# Bacillus subtilis Triosephosphate isomerase (tpiA)

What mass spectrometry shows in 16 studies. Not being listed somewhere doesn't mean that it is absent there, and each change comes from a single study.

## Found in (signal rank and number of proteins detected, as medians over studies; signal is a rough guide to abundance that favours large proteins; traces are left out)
* spores and germinating cells; #28 of 1500 (1 study)
* cultured cells; #75 of 1600 (9 studies, middle half 69 to 82)
* pellicle biofilm; #110 of 2500 (1 study)
* spores; #110 of 1500 (2 studies, 97 to 120)

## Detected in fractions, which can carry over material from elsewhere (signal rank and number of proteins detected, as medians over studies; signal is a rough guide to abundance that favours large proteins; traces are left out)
* cultured cells, culture medium; #9 of 1300 (1 study)
* cultured cells, soluble fraction; #16 of 1700 (1 study)
* cultured cells, cytosol; #70 of 930 (2 studies, 63 to 76)

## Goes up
* Bacillus subtilis cultures grown in LB medium at 37 °C | 30 min at 54 °C vs before heat shock, wild type | 1.6x (n=3)
* pellicle biofilm of Bacillus subtilis NCIB 3610 | 20 h vs 8 h of biofilm growth | 1.6x (n=3)

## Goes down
* cytosolic proteins of Bacillus subtilis 168 trp+ grown in Belitsky minimal medium | 1 mM diamide for 1 h vs untreated control | 1.9x (n=3)